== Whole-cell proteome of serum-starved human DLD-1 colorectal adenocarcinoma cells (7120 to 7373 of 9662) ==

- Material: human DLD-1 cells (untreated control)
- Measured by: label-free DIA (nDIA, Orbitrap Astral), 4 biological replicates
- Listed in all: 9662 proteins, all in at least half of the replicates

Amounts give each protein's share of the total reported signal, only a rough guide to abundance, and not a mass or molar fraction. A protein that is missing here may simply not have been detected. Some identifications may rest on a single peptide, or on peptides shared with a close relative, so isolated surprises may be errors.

{"gene_name": "MUL1", "protein": "Mitochondrial ubiquitin ligase activator of NFKB 1", "share (ppm)": 6.1}
{"gene_name": "LAMA3", "protein": "Laminin subunit alpha-3", "share (ppm)": 6.1}
{"gene_name": "MIS18BP1", "protein": "Mis18-binding protein 1", "share (ppm)": 6.1}
{"gene_name": "PLSCR4", "protein": "Phospholipid scramblase 4", "share (ppm)": 6.1}
{"gene_name": "NGRN", "protein": "Neugrin", "share (ppm)": 6.1}
{"gene_name": "XPA", "protein": "DNA repair protein complementing XP-A cells", "share (ppm)": 6.1}
{"gene_name": "NET1", "protein": "Neuroepithelial cell-transforming gene 1 protein", "share (ppm)": 6.1}
{"gene_name": "DPY19L3", "protein": "Protein C-mannosyl-transferase DPY19L3", "share (ppm)": 6.1}
{"gene_name": "NIBAN1", "protein": "Protein Niban 1", "share (ppm)": 6.1}
{"gene_name": "ST3GAL4", "protein": "CMP-N-acetylneuraminate-beta-galactosamide-alpha-2,3-sialyltransferase 4", "share (ppm)": 6.1}
{"gene_name": "APPBP2", "protein": "Amyloid protein-binding protein 2", "share (ppm)": 6.1}
{"gene_name": "CABLES1", "protein": "CDK5 and ABL1 enzyme substrate 1", "share (ppm)": 6.1}
{"gene_name": "GID4", "protein": "Glucose-induced degradation protein 4 homolog", "share (ppm)": 6.1}
{"gene_name": "SLC35B4", "protein": "Nucleotide sugar transporter SLC35B4", "share (ppm)": 6.1}
{"gene_name": "ZBTB9", "protein": "Zinc finger and BTB domain-containing protein 9", "share (ppm)": 6.1}
{"gene_name": "RNF138", "protein": "E3 ubiquitin-protein ligase RNF138", "share (ppm)": 6.1}
{"gene_name": "DTX2", "protein": "Probable E3 ubiquitin-protein ligase DTX2", "share (ppm)": 6.1}
{"gene_name": "TUFT1", "protein": "Tuftelin", "share (ppm)": 6.1}
{"gene_name": "GPATCH3", "protein": "G patch domain-containing protein 3", "share (ppm)": 6.1}
{"gene_name": "VKORC1", "protein": "Vitamin K epoxide reductase complex subunit 1", "share (ppm)": 6.1}
{"gene_name": "DENND6A", "protein": "Protein DENND6A", "share (ppm)": 6.1}
{"gene_name": "DTL", "protein": "Denticleless protein homolog", "share (ppm)": 6.1}
{"gene_name": "WDTC1", "protein": "WD and tetratricopeptide repeats protein 1", "share (ppm)": 6.1}
{"gene_name": "NEK3", "protein": "Serine/threonine-protein kinase Nek3", "share (ppm)": 6.1}
{"gene_name": "CCNDBP1", "protein": "Cyclin-D1-binding protein 1", "share (ppm)": 6}
{"gene_name": "FASTK", "protein": "Fas-activated serine/threonine kinase", "share (ppm)": 6}
{"gene_name": "ANGEL2", "protein": "Protein angel homolog 2", "share (ppm)": 6}
{"gene_name": "FBXL3", "protein": "F-box/LRR-repeat protein 3", "share (ppm)": 6}
{"gene_name": "ADCY3", "protein": "Adenylate cyclase type 3", "share (ppm)": 6}
{"gene_name": "BLTP1", "protein": "Bridge-like lipid transfer protein family member 1", "share (ppm)": 6}
{"gene_name": "KAT6A", "protein": "Histone acetyltransferase KAT6A", "share (ppm)": 6}
{"gene_name": "TCHP", "protein": "Trichoplein keratin filament-binding protein", "share (ppm)": 6}
{"gene_name": "PTX3", "protein": "Pentraxin-related protein PTX3", "share (ppm)": 6}
{"gene_name": "PKD2", "protein": "Polycystin-2", "share (ppm)": 6}
{"gene_name": "STK35", "protein": "Serine/threonine-protein kinase 35", "share (ppm)": 6}
{"gene_name": "CLMN", "protein": "Calmin", "share (ppm)": 6}
{"gene_name": "VSIG10", "protein": "V-set and immunoglobulin domain-containing protein 10", "share (ppm)": 6}
{"gene_name": "TYSND1", "protein": "Peroxisomal leader peptide-processing protease", "share (ppm)": 6}
{"gene_name": "SCAI", "protein": "Protein SCAI", "share (ppm)": 6}
{"gene_name": "SEMA3B", "protein": "Semaphorin-3B", "share (ppm)": 6}
{"gene_name": "WDR20", "protein": "WD repeat-containing protein 20", "share (ppm)": 6}
{"gene_name": "CNKSR1", "protein": "Connector enhancer of kinase suppressor of ras 1", "share (ppm)": 6}
{"gene_name": "TK2", "protein": "Thymidine kinase 2, mitochondrial", "share (ppm)": 6}
{"gene_name": "C19orf12", "protein": "Protein C19orf12", "share (ppm)": 6}
{"gene_name": "RNPC3", "protein": "RNA-binding region-containing protein 3", "share (ppm)": 6}
{"gene_name": "OPN1LW/OPN1MW/OPN1MW2/…", "protein": "Long-wave-sensitive opsin 1", "share (ppm)": 6}
{"gene_name": "KLHL7", "protein": "Kelch-like protein 7", "share (ppm)": 6}
{"gene_name": "MGAT4B", "protein": "Alpha-1,3-mannosyl-glycoprotein 4-beta-N-acetylglucosaminyltransferase B", "share (ppm)": 6}
{"gene_name": "PITPNM1", "protein": "Membrane-associated phosphatidylinositol transfer protein 1", "share (ppm)": 6}
{"gene_name": "ANKRD40", "protein": "Ankyrin repeat domain-containing protein 40", "share (ppm)": 6}
{"gene_name": "RAB24", "protein": "Ras-related protein Rab-24", "share (ppm)": 5.9}
{"gene_name": "SEPTIN5", "protein": "Septin-5", "share (ppm)": 5.9}
{"gene_name": "PGGHG", "protein": "Protein-glucosylgalactosylhydroxylysine glucosidase", "share (ppm)": 5.9}
{"gene_name": "TLE4", "protein": "Transducin-like enhancer protein 4", "share (ppm)": 5.9}
{"gene_name": "ABRAXAS1", "protein": "BRCA1-A complex subunit Abraxas 1", "share (ppm)": 5.9}
{"gene_name": "WDR24", "protein": "GATOR2 complex protein WDR24", "share (ppm)": 5.9}
{"gene_name": "RSPRY1", "protein": "RING finger and SPRY domain-containing protein 1", "share (ppm)": 5.9}
{"gene_name": "ARAP2", "protein": "Arf-GAP with Rho-GAP domain, ANK repeat and PH domain-containing protein 2", "share (ppm)": 5.9}
{"gene_name": "SPPL2B", "protein": "Signal peptide peptidase-like 2B", "share (ppm)": 5.9}
{"gene_name": "RHBDD3", "protein": "Rhomboid domain-containing protein 3", "share (ppm)": 5.9}
{"gene_name": "FKRP", "protein": "Ribitol 5-phosphate transferase FKRP", "share (ppm)": 5.9}
{"gene_name": "PAFAH2", "protein": "Platelet-activating factor acetylhydrolase 2, cytoplasmic", "share (ppm)": 5.9}
{"gene_name": "INO80E", "protein": "INO80 complex subunit E", "share (ppm)": 5.9}
{"gene_name": "UBALD1", "protein": "UBA-like domain-containing protein 1", "share (ppm)": 5.9}
{"gene_name": "MSX2", "protein": "Homeobox protein MSX-2", "share (ppm)": 5.9}
{"gene_name": "GPBP1", "protein": "Vasculin", "share (ppm)": 5.9}
{"gene_name": "SLC7A8", "protein": "Large neutral amino acids transporter small subunit 2", "share (ppm)": 5.9}
{"gene_name": "PHF21A", "protein": "PHD finger protein 21A", "share (ppm)": 5.9}
{"gene_name": "CCDC32", "protein": "Coiled-coil domain-containing protein 32", "share (ppm)": 5.9}
{"gene_name": "ERF", "protein": "ETS domain-containing transcription factor ERF", "share (ppm)": 5.9}
{"gene_name": "PHACTR2", "protein": "Phosphatase and actin regulator 2", "share (ppm)": 5.9}
{"gene_name": "POM121", "protein": "Nuclear envelope pore membrane protein POM 121", "share (ppm)": 5.9}
{"gene_name": "ARMCX5", "protein": "Armadillo repeat-containing X-linked protein 5", "share (ppm)": 5.9}
{"gene_name": "CROT", "protein": "Peroxisomal carnitine O-octanoyltransferase", "share (ppm)": 5.9}
{"gene_name": "BTRC", "protein": "F-box/WD repeat-containing protein 1A", "share (ppm)": 5.9}
{"gene_name": "TMCO4", "protein": "Transmembrane and coiled-coil domain-containing protein 4", "share (ppm)": 5.9}
{"gene_name": "TREX1", "protein": "Three-prime repair exonuclease 1", "share (ppm)": 5.9}
{"gene_name": "ARHGEF39", "protein": "Rho guanine nucleotide exchange factor 39", "share (ppm)": 5.9}
{"gene_name": "B4GAT1", "protein": "Beta-1,4-glucuronyltransferase 1", "share (ppm)": 5.8}
{"gene_name": "TMEM237", "protein": "Transmembrane protein 237", "share (ppm)": 5.8}
{"gene_name": "CALCOCO1", "protein": "Calcium-binding and coiled-coil domain-containing protein 1", "share (ppm)": 5.8}
{"gene_name": "RILP", "protein": "Rab-interacting lysosomal protein", "share (ppm)": 5.8}
{"gene_name": "CAPN5", "protein": "Calpain-5", "share (ppm)": 5.8}
{"gene_name": "LIMK1", "protein": "LIM domain kinase 1", "share (ppm)": 5.8}
{"gene_name": "CIB1", "protein": "Calcium and integrin-binding protein 1", "share (ppm)": 5.8}
{"gene_name": "TECPR2", "protein": "Tectonin beta-propeller repeat-containing protein 2", "share (ppm)": 5.8}
{"gene_name": "RAB15", "protein": "Ras-related protein Rab-15", "share (ppm)": 5.8}
{"gene_name": "NAB1", "protein": "NGFI-A-binding protein 1", "share (ppm)": 5.8}
{"gene_name": "TFAP4", "protein": "Transcription factor AP-4", "share (ppm)": 5.8}
{"gene_name": "FLCN", "protein": "Folliculin", "share (ppm)": 5.8}
{"gene_name": "SLC66A2", "protein": "Solute carrier family 66 member 2", "share (ppm)": 5.8}
{"gene_name": "CLK2", "protein": "Dual specificity protein kinase CLK2", "share (ppm)": 5.8}
{"gene_name": "CPEB2", "protein": "Cytoplasmic polyadenylation element-binding protein 2", "share (ppm)": 5.8}
{"gene_name": "STARD4", "protein": "StAR-related lipid transfer protein 4", "share (ppm)": 5.8}
{"gene_name": "UBN2", "protein": "Ubinuclein-2", "share (ppm)": 5.8}
{"gene_name": "TEAD4", "protein": "Transcriptional enhancer factor TEF-3", "share (ppm)": 5.8}
{"gene_name": "MCM9", "protein": "DNA helicase MCM9", "share (ppm)": 5.8}
{"gene_name": "ALDH1L2", "protein": "Mitochondrial 10-formyltetrahydrofolate dehydrogenase", "share (ppm)": 5.8}
{"gene_name": "HACD1", "protein": "Very-long-chain (3R)-3-hydroxyacyl-CoA dehydratase 1", "share (ppm)": 5.8}
{"gene_name": "IFT70A", "protein": "Intraflagellar transport protein 70A", "share (ppm)": 5.8}
{"gene_name": "FOLR1", "protein": "Folate receptor alpha", "share (ppm)": 5.8}
{"gene_name": "SUMF1", "protein": "Formylglycine-generating enzyme", "share (ppm)": 5.8}
{"gene_name": "SRSF8", "protein": "Serine/arginine-rich splicing factor 8", "share (ppm)": 5.8}
{"gene_name": "BLTP3B", "protein": "Bridge-like lipid transfer protein family member 3B", "share (ppm)": 5.8}
{"gene_name": "ZNF740", "protein": "Zinc finger protein 740", "share (ppm)": 5.8}
{"gene_name": "RNF113A", "protein": "E3 ubiquitin-protein ligase RNF113A", "share (ppm)": 5.8}
{"gene_name": "LRRC7", "protein": "Leucine-rich repeat-containing protein 7", "share (ppm)": 5.8}
{"gene_name": "NOCT", "protein": "Nocturnin", "share (ppm)": 5.8}
{"gene_name": "ORMDL2", "protein": "ORM1-like protein 2", "share (ppm)": 5.8}
{"gene_name": "JTB", "protein": "Protein JTB", "share (ppm)": 5.8}
{"gene_name": "SNRPB", "protein": "Small nuclear ribonucleoprotein-associated proteins B and B'", "share (ppm)": 5.8}
{"gene_name": "NUS1", "protein": "Dehydrodolichyl diphosphate synthase complex subunit NUS1", "share (ppm)": 5.8}
{"gene_name": "DUSP22", "protein": "Dual specificity protein phosphatase 22", "share (ppm)": 5.7}
{"gene_name": "GABPB1", "protein": "GA-binding protein subunit beta-1", "share (ppm)": 5.7}
{"gene_name": "RGPD5", "protein": "RANBP2-like and GRIP domain-containing protein 5/6", "share (ppm)": 5.7}
{"gene_name": "RGP1", "protein": "RAB6A-GEF complex partner protein 2", "share (ppm)": 5.7}
{"gene_name": "ADIPOR2", "protein": "Adiponectin receptor protein 2", "share (ppm)": 5.7}
{"gene_name": "UNK", "protein": "RING finger protein unkempt homolog", "share (ppm)": 5.7}
{"gene_name": "NDUFAF6", "protein": "NADH dehydrogenase (ubiquinone) complex I, assembly factor 6", "share (ppm)": 5.7}
{"gene_name": "LIMK2", "protein": "LIM domain kinase 2", "share (ppm)": 5.7}
{"gene_name": "SUOX", "protein": "Sulfite oxidase, mitochondrial", "share (ppm)": 5.7}
{"gene_name": "ORMDL3", "protein": "ORM1-like protein 3", "share (ppm)": 5.7}
{"gene_name": "FADS1", "protein": "Acyl-CoA (8-3)-desaturase", "share (ppm)": 5.7}
{"gene_name": "PLEKHH2", "protein": "Pleckstrin homology domain-containing family H member 2", "share (ppm)": 5.7}
{"gene_name": "SMIM11", "protein": "Small integral membrane protein 11", "share (ppm)": 5.7}
{"gene_name": "IQCB1", "protein": "IQ calmodulin-binding motif-containing protein 1", "share (ppm)": 5.7}
{"gene_name": "IFT57", "protein": "Intraflagellar transport protein 57 homolog", "share (ppm)": 5.7}
{"gene_name": "MBOAT2", "protein": "Membrane-bound glycerophospholipid O-acyltransferase 2", "share (ppm)": 5.7}
{"gene_name": "AMOTL2", "protein": "Angiomotin-like protein 2", "share (ppm)": 5.7}
{"gene_name": "ANKRD11", "protein": "Ankyrin repeat domain-containing protein 11", "share (ppm)": 5.7}
{"gene_name": "MAP1B", "protein": "Microtubule-associated protein 1B", "share (ppm)": 5.7}
{"gene_name": "AHDC1", "protein": "Transcription factor Gibbin", "share (ppm)": 5.7}
{"gene_name": "TESMIN", "protein": "Tesmin", "share (ppm)": 5.7}
{"gene_name": "COX18", "protein": "Cytochrome c oxidase assembly protein COX18, mitochondrial", "share (ppm)": 5.7}
{"gene_name": "BRMS1L", "protein": "Breast cancer metastasis-suppressor 1-like protein", "share (ppm)": 5.7}
{"gene_name": "TFF3", "protein": "Trefoil factor 3", "share (ppm)": 5.7}
{"gene_name": "GNPTG", "protein": "N-acetylglucosamine-1-phosphotransferase subunit gamma", "share (ppm)": 5.7}
{"gene_name": "TMEM59", "protein": "Transmembrane protein 59", "share (ppm)": 5.7}
{"gene_name": "RAD51B", "protein": "DNA repair protein RAD51 homolog 2", "share (ppm)": 5.7}
{"gene_name": "MIB1", "protein": "E3 ubiquitin-protein ligase MIB1", "share (ppm)": 5.7}
{"gene_name": "CCDC168", "protein": "Leucine-rich repeat transmembrane protein CCDC168", "share (ppm)": 5.7}
{"gene_name": "PER1", "protein": "Period circadian protein homolog 1", "share (ppm)": 5.7}
{"gene_name": "DUSP16", "protein": "Dual specificity protein phosphatase 16", "share (ppm)": 5.7}
{"gene_name": "BAZ2B", "protein": "Bromodomain adjacent to zinc finger domain protein 2B", "share (ppm)": 5.7}
{"gene_name": "AEBP2", "protein": "Zinc finger protein AEBP2", "share (ppm)": 5.6}
{"gene_name": "ZNF330", "protein": "Zinc finger protein 330", "share (ppm)": 5.6}
{"gene_name": "UBE2E3", "protein": "Ubiquitin-conjugating enzyme E2 E3", "share (ppm)": 5.6}
{"gene_name": "IFT52", "protein": "Intraflagellar transport protein 52 homolog", "share (ppm)": 5.6}
{"gene_name": "DENND11", "protein": "DENN domain-containing protein 11", "share (ppm)": 5.6}
{"gene_name": "SVBP", "protein": "Small vasohibin-binding protein", "share (ppm)": 5.6}
{"gene_name": "SDHAF2", "protein": "Succinate dehydrogenase assembly factor 2, mitochondrial", "share (ppm)": 5.6}
{"gene_name": "NGEF", "protein": "Ephexin-1", "share (ppm)": 5.6}
{"gene_name": "DNASE1L1", "protein": "Deoxyribonuclease-1-like 1", "share (ppm)": 5.6}
{"gene_name": "UPF3A", "protein": "Regulator of nonsense transcripts 3A", "share (ppm)": 5.6}
{"gene_name": "COQ2", "protein": "4-hydroxybenzoate polyprenyltransferase, mitochondrial", "share (ppm)": 5.6}
{"gene_name": "PNMA1", "protein": "Paraneoplastic antigen Ma1", "share (ppm)": 5.6}
{"gene_name": "TBC1D25", "protein": "TBC1 domain family member 25", "share (ppm)": 5.6}
{"gene_name": "TTC14", "protein": "Tetratricopeptide repeat protein 14", "share (ppm)": 5.6}
{"gene_name": "MON1B", "protein": "Vacuolar fusion protein MON1 homolog B", "share (ppm)": 5.6}
{"gene_name": "GLRX2", "protein": "Glutaredoxin-2, mitochondrial", "share (ppm)": 5.6}
{"gene_name": "RFX3", "protein": "Transcription factor RFX3", "share (ppm)": 5.6}
{"gene_name": "CKS2", "protein": "Cyclin-dependent kinases regulatory subunit 2", "share (ppm)": 5.6}
{"gene_name": "MARF1", "protein": "Meiosis regulator and mRNA stability factor 1", "share (ppm)": 5.6}
{"gene_name": "ATG4C", "protein": "Cysteine protease ATG4C", "share (ppm)": 5.6}
{"gene_name": "MFHAS1", "protein": "Malignant fibrous histiocytoma-amplified sequence 1", "share (ppm)": 5.6}
{"gene_name": "RUNDC1", "protein": "RUN domain-containing protein 1", "share (ppm)": 5.6}
{"gene_name": "EZH1", "protein": "Histone-lysine N-methyltransferase EZH1", "share (ppm)": 5.6}
{"gene_name": "TMC5", "protein": "Transmembrane channel-like protein 5", "share (ppm)": 5.6}
{"gene_name": "FADS3", "protein": "Fatty acid desaturase 3", "share (ppm)": 5.6}
{"gene_name": "LTBP1", "protein": "Latent-transforming growth factor beta-binding protein 1", "share (ppm)": 5.6}
{"gene_name": "SMIM13", "protein": "Small integral membrane protein 13", "share (ppm)": 5.6}
{"gene_name": "FBXO9", "protein": "F-box only protein 9", "share (ppm)": 5.6}
{"gene_name": "KANSL2", "protein": "KAT8 regulatory NSL complex subunit 2", "share (ppm)": 5.5}
{"gene_name": "GPSM1", "protein": "G-protein-signaling modulator 1", "share (ppm)": 5.5}
{"gene_name": "RAB3IP", "protein": "Rab-3A-interacting protein", "share (ppm)": 5.5}
{"gene_name": "RNF187", "protein": "E3 ubiquitin-protein ligase RNF187", "share (ppm)": 5.5}
{"gene_name": "KCTD18", "protein": "BTB/POZ domain-containing protein KCTD18", "share (ppm)": 5.5}
{"gene_name": "SGO1", "protein": "Shugoshin 1", "share (ppm)": 5.5}
{"gene_name": "KHNYN", "protein": "Protein KHNYN", "share (ppm)": 5.5}
{"gene_name": "MGAT4A", "protein": "Alpha-1,3-mannosyl-glycoprotein 4-beta-N-acetylglucosaminyltransferase A", "share (ppm)": 5.5}
{"gene_name": "ELF3", "protein": "ETS-related transcription factor Elf-3", "share (ppm)": 5.5}
{"gene_name": "TFAP2A", "protein": "Transcription factor AP-2-alpha", "share (ppm)": 5.5}
{"gene_name": "ELOVL7", "protein": "Very long chain fatty acid elongase 7", "share (ppm)": 5.5}
{"gene_name": "DUSP6", "protein": "Dual specificity protein phosphatase 6", "share (ppm)": 5.5}
{"gene_name": "PLAU", "protein": "Urokinase-type plasminogen activator", "share (ppm)": 5.5}
{"gene_name": "FANCG", "protein": "Fanconi anemia group G protein", "share (ppm)": 5.5}
{"gene_name": "SLC6A9", "protein": "Sodium- and chloride-dependent glycine transporter 1", "share (ppm)": 5.5}
{"gene_name": "CHN1", "protein": "N-chimaerin", "share (ppm)": 5.5}
{"gene_name": "CSNK1G1", "protein": "Casein kinase I isoform gamma-1", "share (ppm)": 5.5}
{"gene_name": "FOXJ2", "protein": "Forkhead box protein J2", "share (ppm)": 5.5}
{"gene_name": "SSH1", "protein": "Protein phosphatase Slingshot homolog 1", "share (ppm)": 5.5}
{"gene_name": "CMPK2", "protein": "UMP-CMP kinase 2, mitochondrial", "share (ppm)": 5.5}
{"gene_name": "RWDD2B", "protein": "RWD domain-containing protein 2B", "share (ppm)": 5.5}
{"gene_name": "UGCG", "protein": "Ceramide glucosyltransferase", "share (ppm)": 5.5}
{"gene_name": "OGFOD2", "protein": "2-oxoglutarate and iron-dependent oxygenase domain-containing protein 2", "share (ppm)": 5.5}
{"gene_name": "AGFG2", "protein": "Arf-GAP domain and FG repeat-containing protein 2", "share (ppm)": 5.5}
{"gene_name": "SECISBP2", "protein": "Selenocysteine insertion sequence-binding protein 2", "share (ppm)": 5.5}
{"gene_name": "PPP1R35", "protein": "Protein phosphatase 1 regulatory subunit 35", "share (ppm)": 5.5}
{"gene_name": "PCMTD2", "protein": "Protein-L-isoaspartate O-methyltransferase domain-containing protein 2", "share (ppm)": 5.5}
{"gene_name": "PAQR3", "protein": "Progestin and adipoQ receptor family member 3", "share (ppm)": 5.5}
{"gene_name": "NPAT", "protein": "Protein NPAT", "share (ppm)": 5.5}
{"gene_name": "PROSER1", "protein": "Proline and serine-rich protein 1", "share (ppm)": 5.5}
{"gene_name": "RFX5", "protein": "DNA-binding protein RFX5", "share (ppm)": 5.5}
{"gene_name": "SYT7", "protein": "Synaptotagmin-7", "share (ppm)": 5.5}
{"gene_name": "PIGW", "protein": "Glucosaminyl-phosphatidylinositol-acyltransferase PIGW", "share (ppm)": 5.5}
{"gene_name": "RRN3", "protein": "RNA polymerase I-specific transcription initiation factor RRN3", "share (ppm)": 5.4}
{"gene_name": "IFT172", "protein": "Intraflagellar transport protein 172 homolog", "share (ppm)": 5.4}
{"gene_name": "CDR2L", "protein": "Cerebellar degeneration-related protein 2-like", "share (ppm)": 5.4}
{"gene_name": "CCDC18", "protein": "Coiled-coil domain-containing protein 18", "share (ppm)": 5.4}
{"gene_name": "SNX33", "protein": "Sorting nexin-33", "share (ppm)": 5.4}
{"gene_name": "ESRRA", "protein": "Steroid hormone receptor ERR1", "share (ppm)": 5.4}
{"gene_name": "POLK", "protein": "DNA polymerase kappa", "share (ppm)": 5.4}
{"gene_name": "FBRS", "protein": "Probable fibrosin-1", "share (ppm)": 5.4}
{"gene_name": "MCM10", "protein": "Protein MCM10 homolog", "share (ppm)": 5.4}
{"gene_name": "LARP1B", "protein": "La-related protein 1B", "share (ppm)": 5.4}
{"gene_name": "ARAP3", "protein": "Arf-GAP with Rho-GAP domain, ANK repeat and PH domain-containing protein 3", "share (ppm)": 5.4}
{"gene_name": "GLI3", "protein": "Transcriptional activator GLI3", "share (ppm)": 5.4}
{"gene_name": "DCP2", "protein": "m7GpppN-mRNA hydrolase", "share (ppm)": 5.4}
{"gene_name": "PRR11", "protein": "Proline-rich protein 11", "share (ppm)": 5.4}
{"gene_name": "WDR83OS", "protein": "PAT complex subunit Asterix", "share (ppm)": 5.4}
{"gene_name": "NUDT6", "protein": "Nucleoside diphosphate-linked moiety X motif 6", "share (ppm)": 5.4}
{"gene_name": "PWWP2B", "protein": "PWWP domain-containing protein 2B", "share (ppm)": 5.4}
{"gene_name": "MNT", "protein": "Max-binding protein MNT", "share (ppm)": 5.4}
{"gene_name": "CNTRL", "protein": "Centriolin", "share (ppm)": 5.4}
{"gene_name": "GRK6", "protein": "G protein-coupled receptor kinase 6", "share (ppm)": 5.4}
{"gene_name": "MIGA1", "protein": "Mitoguardin 1", "share (ppm)": 5.4}
{"gene_name": "STAT4", "protein": "Signal transducer and activator of transcription 4", "share (ppm)": 5.4}
{"gene_name": "RBM18", "protein": "Probable RNA-binding protein 18", "share (ppm)": 5.4}
{"gene_name": "TRIM14", "protein": "Tripartite motif-containing protein 14", "share (ppm)": 5.4}
{"gene_name": "CYLD", "protein": "Ubiquitin carboxyl-terminal hydrolase CYLD", "share (ppm)": 5.4}
{"gene_name": "CA12", "protein": "Carbonic anhydrase 12", "share (ppm)": 5.4}
{"gene_name": "BICRA", "protein": "BRD4-interacting chromatin-remodeling complex-associated protein", "share (ppm)": 5.4}
{"gene_name": "CINP", "protein": "Cyclin-dependent kinase 2-interacting protein", "share (ppm)": 5.4}
{"gene_name": "FAM241A", "protein": "Uncharacterized protein FAM241A", "share (ppm)": 5.4}
{"gene_name": "ATG12", "protein": "Ubiquitin-like protein ATG12", "share (ppm)": 5.4}
{"gene_name": "METTL15P1", "protein": "Putative methyltransferase-like protein 15P1", "share (ppm)": 5.4}
{"gene_name": "PTPN12", "protein": "Tyrosine-protein phosphatase non-receptor type 12", "share (ppm)": 5.3}
{"gene_name": "ENPP1", "protein": "Ectonucleotide pyrophosphatase/phosphodiesterase family member 1", "share (ppm)": 5.3}
{"gene_name": "PEX12", "protein": "Peroxisome assembly protein 12", "share (ppm)": 5.3}
{"gene_name": "LCOR", "protein": "Ligand-dependent corepressor", "share (ppm)": 5.3}
{"gene_name": "CUX2", "protein": "Homeobox protein cut-like 2", "share (ppm)": 5.3}
{"gene_name": "ABCC3", "protein": "ATP-binding cassette sub-family C member 3", "share (ppm)": 5.3}
{"gene_name": "EFNA1", "protein": "Ephrin-A1", "share (ppm)": 5.3}
{"gene_name": "DTNB", "protein": "Dystrobrevin beta", "share (ppm)": 5.3}
{"gene_name": "SETD1B", "protein": "Histone-lysine N-methyltransferase SETD1B", "share (ppm)": 5.3}
{"gene_name": "ZNF69", "protein": "Zinc finger protein 69", "share (ppm)": 5.3}
{"gene_name": "PHF20L1", "protein": "PHD finger protein 20-like protein 1", "share (ppm)": 5.3}
{"gene_name": "KDM2B", "protein": "Lysine-specific demethylase 2B", "share (ppm)": 5.3}
{"gene_name": "PIGL", "protein": "N-acetylglucosaminyl-phosphatidylinositol de-N-acetylase", "share (ppm)": 5.3}
{"gene_name": "DYNLT2B", "protein": "Dynein light chain Tctex-type protein 2B", "share (ppm)": 5.3}
{"gene_name": "USP43", "protein": "Ubiquitin carboxyl-terminal hydrolase 43", "share (ppm)": 5.3}
{"gene_name": "EVC2", "protein": "Limbin", "share (ppm)": 5.3}
{"gene_name": "KANSL3", "protein": "KAT8 regulatory NSL complex subunit 3", "share (ppm)": 5.3}
{"gene_name": "BTBD2", "protein": "BTB/POZ domain-containing protein 2", "share (ppm)": 5.3}